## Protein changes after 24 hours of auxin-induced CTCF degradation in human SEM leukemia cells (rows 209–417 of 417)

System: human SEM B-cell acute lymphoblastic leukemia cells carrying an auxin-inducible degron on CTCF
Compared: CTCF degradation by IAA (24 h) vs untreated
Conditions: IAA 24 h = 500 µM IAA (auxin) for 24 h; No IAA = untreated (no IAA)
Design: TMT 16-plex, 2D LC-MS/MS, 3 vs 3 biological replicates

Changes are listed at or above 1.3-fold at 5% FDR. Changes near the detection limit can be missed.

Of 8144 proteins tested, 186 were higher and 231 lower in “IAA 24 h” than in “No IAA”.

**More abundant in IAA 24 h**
Pleckstrin homology domain-containing family G member 2 (PLEKHG2): 1.4-fold, 3/3 agree; Chondroitin sulfate N-acetylgalactosaminyltransferase 2 (CSGALNACT2): 1.4-fold, 3/3 agree; Ribonuclease SLFN12 (SLFN12): 1.4-fold, 3/3 agree; Ankyrin repeat and BTB/POZ domain-containing protein 1 (ABTB1): 1.4-fold, 3/3 agree; Coiled-coil domain-containing protein 102A (CCDC102A): 1.4-fold, 3/3 agree; Anillin (ANLN): 1.4-fold, 3/3 agree; Phospholipase D2 (PLD2): 1.4-fold, 3/3 agree; Protein HEXIM1 (HEXIM1): 1.4-fold, 3/3 agree; Cytoskeleton-associated protein 2-like (CKAP2L): 1.4-fold, 3/3 agree; Allergin-1 (MILR1): 1.4-fold, 3/3 agree; Protein zer-1 homolog (ZER1): 1.4-fold, 3/3 agree; MOB kinase activator 3B (MOB3B): 1.4-fold, 3/3 agree; CERS6_169312905_22aa: 1.4-fold, 3/3 agree; HCG18_30293930_39aa: 1.4-fold, 3/3 agree; S-phase kinase-associated protein 1 (SKP1): 1.4-fold, 3/3 agree; MOB kinase activator 3A (MOB3A): 1.4-fold, 3/3 agree; Pleckstrin homology-like domain family B member 1 (PHLDB1): 1.4-fold, 3/3 agree; Calsyntenin-3 (CLSTN3): 1.4-fold, 3/3 agree; Acetyl-coenzyme A synthetase, cytoplasmic (ACSS2): 1.4-fold, 3/3 agree; Krueppel-like factor 13 (KLF13): 1.4-fold, 3/3 agree; Serine/threonine-protein kinase/endoribonuclease IRE1 (ERN1): 1.4-fold, 3/3 agree; Cell surface hyaluronidase CEMIP2 (CEMIP2): 1.4-fold, 3/3 agree.
Fatty acid desaturase 3 (FADS3): 1.4-fold, 3/3 agree; Partitioning defective 6 homolog beta (PARD6B): 1.4-fold, 3/3 agree; Heme-binding protein 1 (HEBP1): 1.4-fold, 3/3 agree; CGGBP1_88107240_22aa: 1.4-fold, 3/3 agree; Tyrosine-protein kinase JAK3 (JAK3): 1.4-fold, 3/3 agree; T-cell activation Rho GTPase-activating protein (TAGAP): 1.4-fold, 3/3 agree; Inositol hexakisphosphate kinase 2 (IP6K2): 1.3-fold, 3/3 agree; Rho GTPase-activating protein 27 (ARHGAP27): 1.3-fold, 3/3 agree; Optineurin (OPTN): 1.3-fold, 3/3 agree; Zinc finger protein ZXDC (ZXDC): 1.3-fold, 3/3 agree; ADP-ribosylation factor-like protein 2-binding protein (ARL2BP): 1.3-fold, 3/3 agree; Protein LRATD2 (LRATD2): 1.3-fold, 3/3 agree; ATP-binding cassette sub-family D member 1 (ABCD1): 1.3-fold, 3/3 agree; CDK16_47078210_548aa: 1.3-fold, 3/3 agree; KIF-binding protein (KIFBP): 1.3-fold, 3/3 agree; CENPL_173793112_17aa: 1.3-fold, 3/3 agree; Perilipin-3 (PLIN3): 1.3-fold, 3/3 agree; Lysine-rich coiled-coil protein 1 (KRCC1): 1.3-fold, 3/3 agree; Sorting nexin-33 (SNX33): 1.3-fold, 3/3 agree; Phosphatidate phosphatase LPIN2 (LPIN2): 1.3-fold, 3/3 agree; CHPF2_150929859_761aa: 1.3-fold, 3/3 agree; Serum response factor (SRF): 1.3-fold, 3/3 agree.
Cyclin-D1-binding protein 1 (CCNDBP1): 1.3-fold, 3/3 agree; EH domain-containing protein 3 (EHD3): 1.3-fold, 3/3 agree; Legumain (LGMN): 1.3-fold, 3/3 agree; GRB2-associated-binding protein 3 (GAB3): 1.3-fold, 3/3 agree; LIM domain kinase 1 (LIMK1): 1.3-fold, 3/3 agree; Cyclin-dependent kinase 4 inhibitor D (CDKN2D): 1.3-fold, 3/3 agree; Phospholipid scramblase (hCG_1987383): 1.3-fold, 3/3 agree; Anion exchange protein 2 (SLC4A2): 1.3-fold, 3/3 agree; Syntaxin-11 (STX11): 1.3-fold, 3/3 agree; CCAAT/enhancer-binding protein beta (CEBPB): 1.3-fold, 3/3 agree; Rho GTPase-activating protein 19 (ARHGAP19): 1.3-fold, 3/3 agree; Sialidase-1 (NEU1): 1.3-fold, 3/3 agree; CD63 antigen (CD63): 1.3-fold, 3/3 agree; RBPJ-interacting and tubulin-associated protein 1 (RITA1): 1.3-fold, 3/3 agree; Protein unc-13 homolog D (UNC13D): 1.3-fold, 3/3 agree; Rho guanine nucleotide exchange factor 40 (ARHGEF40): 1.3-fold, 3/3 agree; Zyxin (ZYX): 1.3-fold, 3/3 agree; E3 SUMO-protein ligase CBX4 (CBX4): 1.3-fold, 3/3 agree; Ras-related protein Rap-2b (RAP2B): 1.3-fold, 3/3 agree; EEIG family member 2 (EEIG2): 1.3-fold, 3/3 agree; G1/S-specific cyclin-E2 (CCNE2): 1.3-fold, 3/3 agree; Dystrophia myotonica WD repeat-containing protein (DMWD): 1.3-fold, 3/3 agree.
Testis-specific Y-encoded-like protein 1 (TSPYL1): 1.3-fold, 3/3 agree; Microtubule cross-linking factor 3 (MTCL3): 1.3-fold, 3/3 agree; Transcription factor MafG (MAFG): 1.3-fold, 3/3 agree; CNNM2_104678209_16aa: 1.3-fold, 3/3 agree; Zinc finger protein 625 (ZNF625): 1.3-fold, 3/3 agree; N-myc-interactor (NMI): 1.3-fold, 3/3 agree; COL27A1_116918031_34aa: 1.3-fold, 3/3 agree; Acireductone dioxygenase (ADI1): 1.3-fold, 3/3 agree; Cytoskeleton-associated protein 2 (CKAP2): 1.3-fold, 3/3 agree; Neutral amino acid transporter A (SLC1A4): 1.3-fold, 3/3 agree; V-type proton ATPase 116 kDa subunit a 3 (TCIRG1): 1.3-fold, 3/3 agree; CLPX_65477540_12aa: 1.3-fold, 3/3 agree; Pre-B-cell leukemia transcription factor-interacting protein 1 (PBXIP1): 1.3-fold, 3/3 agree; AT-rich interactive domain-containing protein 3A (ARID3A): 1.3-fold, 3/3 agree; Na(+)/H(+) exchange regulatory cofactor NHE-RF1 (NHERF1): 1.3-fold, 3/3 agree; Torsin-3A (TOR3A): 1.3-fold, 3/3 agree.

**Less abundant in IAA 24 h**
Zinc finger protein 33B (ZNF33B): 1.4-fold, 3/3 agree; Mannosyl-oligosaccharide 1,2-alpha-mannosidase IA (MAN1A1): 1.4-fold, 3/3 agree; Centrosome and spindle pole-associated protein 1 (CSPP1): 1.4-fold, 3/3 agree; Ras GTPase-activating protein nGAP (RASAL2): 1.4-fold, 3/3 agree; Pleckstrin and Sec7 domain containing 3, isoform CRA_c (PSD3): 1.4-fold, 3/3 agree; Monocarboxylate transporter 2 (SLC16A7): 1.4-fold, 3/3 agree; Transcription factor COE1 (EBF1): 1.4-fold, 3/3 agree; Leucine-rich repeat and coiled-coil domain-containing protein 1 (LRRCC1): 1.4-fold, 3/3 agree; cDNA FLJ57510, highly similar to YY1-associated factor 2 (B4DJQ9): 1.4-fold, 3/3 agree; Lipoma-preferred partner (LPP): 1.4-fold, 3/3 agree; Sorting nexin-29 (SNX29): 1.4-fold, 3/3 agree; Elongation factor G, mitochondrial (GFM1): 1.4-fold, 3/3 agree; Elongator complex protein 6 (ELP6): 1.4-fold, 3/3 agree; Double-stranded RNA-binding protein Staufen homolog 2 (STAU2): 1.4-fold, 3/3 agree; Rho guanine nucleotide exchange factor TIAM1 (TIAM1): 1.4-fold, 3/3 agree; Exocyst complex component 4 (EXOC4): 1.4-fold, 3/3 agree; Small ribosomal subunit protein eS27 (RPS27): 1.4-fold, 3/3 agree; LIM domain only protein 7 (LMO7): 1.4-fold, 3/3 agree.
Phosphatase and actin regulator (PHACTR2): 1.4-fold, 3/3 agree; Phenylalanine--tRNA ligase, mitochondrial (FARS2): 1.4-fold, 3/3 agree; cDNA FLJ53272, highly similar to Homo sapiens LIM domain 7 (LMO7), mRNA (B7Z8W3): 1.4-fold, 3/3 agree; mRNA-capping enzyme (RNGTT): 1.4-fold, 3/3 agree; Tetratricopeptide repeat protein 27 (TTC27): 1.4-fold, 3/3 agree; Nucleolar protein 16 (NOP16): 1.4-fold, 3/3 agree; Frataxin, mitochondrial (FXN): 1.4-fold, 3/3 agree; Signal-induced proliferation-associated 1-like protein 1 (SIPA1L1): 1.4-fold, 3/3 agree; Exonuclease 1 (EXO1): 1.4-fold, 3/3 agree; Growth factor receptor-bound protein 10 (GRB10): 1.4-fold, 3/3 agree; Zinc finger protein 806 (ZNF806): 1.4-fold, 3/3 agree; [Pyruvate dehydrogenase (acetyl-transferring)] kinase isozyme 1, mitochondrial (PDK1): 1.4-fold, 3/3 agree; Pseudouridylate synthase TRUB2, mitochondrial (TRUB2): 1.4-fold, 3/3 agree; Nucleoside diphosphate kinase homolog 7 (NME7): 1.4-fold, 3/3 agree; Ankyrin repeat domain-containing protein 27 (ANKRD27): 1.4-fold, 3/3 agree; VWFA and cache domain-containing protein 1 (CACHD1): 1.4-fold, 3/3 agree; Gephyrin (GPHN): 1.4-fold, 3/3 agree; DNA polymerase alpha catalytic subunit (POLA1): 1.4-fold, 3/3 agree.
Lipopolysaccharide-responsive and beige-like anchor protein (LRBA): 1.4-fold, 3/3 agree; Ankyrin-2 (ANK2): 1.4-fold, 3/3 agree; Nucleotide exchange factor SIL1 (SIL1): 1.4-fold, 3/3 agree; Ribosomal biogenesis factor (RBIS): 1.4-fold, 3/3 agree; E3 ubiquitin-protein ligase COP1 (COP1): 1.4-fold, 3/3 agree; Transcription factor 4 (TCF4): 1.4-fold, 3/3 agree; Pleckstrin homology domain-containing family A member 5 (PLEKHA5): 1.4-fold, 3/3 agree; Spliceosome-associated protein CWC27 homolog (CWC27): 1.4-fold, 3/3 agree; Inactive dipeptidyl peptidase 10 (DPP10): 1.4-fold, 3/3 agree; Transmembrane protein 131-like (TMEM131L): 1.4-fold, 3/3 agree; Supervillin (SVIL): 1.4-fold, 3/3 agree; Amyloid-beta A4 precursor protein-binding family A member 2 (APBA2): 1.4-fold, 3/3 agree; Succinate dehydrogenase assembly factor 3, mitochondrial (SDHAF3): 1.4-fold, 3/3 agree; Formin-like protein 2 (FMNL2): 1.4-fold, 3/3 agree; Ras-related protein Rab-28 (RAB28): 1.4-fold, 3/3 agree; Methionine synthase reductase (MTRR): 1.4-fold, 3/3 agree; EH domain-binding protein 1 (EHBP1): 1.4-fold, 3/3 agree; cDNA FLJ26171 fis, clone ADG03656 (Q6ZPA4): 1.4-fold, 3/3 agree.
DDB1- and CUL4-associated factor 4 (DCAF4): 1.4-fold, 3/3 agree; Tudor domain-containing protein 3 (TDRD3): 1.4-fold, 3/3 agree; Zinc finger protein 485 (ZNF485): 1.4-fold, 3/3 agree; Stromal membrane-associated protein 1 (SMAP1): 1.4-fold, 3/3 agree; Dymeclin (DYM): 1.4-fold, 3/3 agree; Protein Jumonji (JARID2): 1.4-fold, 3/3 agree; Denticleless protein homolog (DTL): 1.4-fold, 3/3 agree; Mitochondrial peptide methionine sulfoxide reductase (MSRA): 1.4-fold, 3/3 agree; Glutaredoxin-related protein 5, mitochondrial (GLRX5): 1.4-fold, 3/3 agree; Rho GTPase-activating protein 32 (ARHGAP32): 1.4-fold, 3/3 agree; Mid1-interacting protein 1 (MID1IP1): 1.3-fold, 3/3 agree; Adipose-secreted signaling protein (ADISSP): 1.3-fold, 3/3 agree; Rho GTPase-activating protein 10 (ARHGAP10): 1.3-fold, 3/3 agree; Dystrophin (DMD): 1.3-fold, 3/3 agree; Syntaxin-8 (STX8): 1.3-fold, 3/3 agree; 5'-3' DNA helicase ZGRF1 (ZGRF1): 1.3-fold, 3/3 agree; ANKLE1 protein (ANKLE1): 1.3-fold, 3/3 agree; Plakophilin-4 (PKP4): 1.3-fold, 3/3 agree.
Zinc finger E-box-binding homeobox 2 (ZEB2): 1.3-fold, 3/3 agree; Protein mono-ADP-ribosyltransferase PARP8 (PARP8): 1.3-fold, 3/3 agree; Activating signal cointegrator 1 complex subunit 3 (ASCC3): 1.3-fold, 3/3 agree; Serine threonine kinase 39 isoform D (STK39): 1.3-fold, 3/3 agree; Transcription factor 12 (TCF12): 1.3-fold, 3/3 agree; Serine/threonine-protein kinase Nek1 (NEK1): 1.3-fold, 3/3 agree; Tubulin polyglutamylase TTLL5 (TTLL5): 1.3-fold, 3/3 agree; Dedicator of cytokinesis protein 3 (DOCK3): 1.3-fold, 3/3 agree; TBC1 domain family member 14 (TBC1D14): 1.3-fold, 3/3 agree; ATPase family gene 2 protein homolog A (AFG2A): 1.3-fold, 3/3 agree; Cytoplasmic dynein 2 heavy chain 1 (DYNC2H1): 1.3-fold, 3/3 agree; Methionine synthase (MTR): 1.3-fold, 3/3 agree; CWF19-like protein 2 (CWF19L2): 1.3-fold, 3/3 agree; Neurotrypsin (PRSS12): 1.3-fold, 3/3 agree; DNA primase large subunit (PRIM2): 1.3-fold, 3/3 agree; Transcription factor RFX3 (RFX3): 1.3-fold, 3/3 agree; Activating signal cointegrator 1 complex subunit 2 (ASCC2): 1.3-fold, 3/3 agree; Solute carrier family 53 member 1 (XPR1): 1.3-fold, 3/3 agree.
Neurobeachin (NBEA): 1.3-fold, 3/3 agree; E3 ubiquitin-protein ligase Praja-2 (PJA2): 1.3-fold, 3/3 agree; Attractin (ATRN): 1.3-fold, 3/3 agree; Alpha-protein kinase 1 (ALPK1): 1.3-fold, 3/3 agree; Conserved oligomeric Golgi complex subunit 5 (COG5): 1.3-fold, 3/3 agree; Ubiquitin-associated domain-containing protein 2 (UBAC2): 1.3-fold, 3/3 agree; Staphylococcal nuclease domain-containing protein 1 (SND1): 1.3-fold, 3/3 agree; Tyrosine-protein kinase Fer (FER): 1.3-fold, 3/3 agree; C-type lectin domain family 11 member A (CLEC11A): 1.3-fold, 3/3 agree; DDB1- and CUL4-associated factor 13 (DCAF13): 1.3-fold, 3/3 agree; Mitogen-activated protein kinase kinase kinase 5 (MAP3K5): 1.3-fold, 3/3 agree; tRNA (adenine(58)-N(1))-methyltransferase, mitochondrial (TRMT61B): 1.3-fold, 3/3 agree; Syntaxin-binding protein 4 (STXBP4): 1.3-fold, 3/3 agree; Disintegrin and metalloproteinase domain-containing protein 10 (ADAM10): 1.3-fold, 3/3 agree; Nectin-3 (NECTIN3): 1.3-fold, 3/3 agree; Vesicle transport through interaction with t-SNAREs homolog 1A (VTI1A): 1.3-fold, 3/3 agree; DmX-like protein 1 (DMXL1): 1.3-fold, 3/3 agree; Lymphoid-specific helicase (HELLS): 1.3-fold, 3/3 agree.
IST1_71929440_37aa: 1.3-fold, 3/3 agree; Protein AF-10 (MLLT10): 1.3-fold, 3/3 agree; Myocyte-specific enhancer factor 2C (MEF2C): 1.3-fold, 3/3 agree; Cilia- and flagella-associated protein 97 (CFAP97): 1.3-fold, 3/3 agree; ATP-dependent RNA helicase DHX30 (DHX30): 1.3-fold, 3/3 agree; BTB/POZ domain-containing protein KCTD3 (KCTD3): 1.3-fold, 3/3 agree; Amyloid-beta A4 precursor protein-binding family A member 1 (APBA1): 1.3-fold, 3/3 agree; Threonylcarbamoyl-AMP synthase (YRDC): 1.3-fold, 3/3 agree; FERM, ARHGEF and pleckstrin domain-containing protein 1 (FARP1): 1.3-fold, 3/3 agree; RPA-related protein RADX (RADX): 1.3-fold, 3/3 agree; cDNA FLJ56310, highly similar to D-2-hydroxyglutarate dehydrogenase, mitochondrial (B4E3K7): 1.3-fold, 3/3 agree; Small ribosomal subunit protein eS7 (RPS7): 1.3-fold, 3/3 agree; SND1-BRAF fusion (I6TRR8): 1.3-fold, 3/3 agree; FAS-associated factor 1 (FAF1): 1.3-fold, 3/3 agree; Zinc finger protein Helios (IKZF2): 1.3-fold, 3/3 agree; SPATS2-like protein (SPATS2L): 1.3-fold, 3/3 agree; Mitochondrial intermediate peptidase (MIPEP): 1.3-fold, 3/3 agree; SIN3-HDAC complex-associated factor (SINHCAF): 1.3-fold, 3/3 agree.
Ubiquitin carboxyl-terminal hydrolase 22 (USP22): 1.3-fold, 3/3 agree.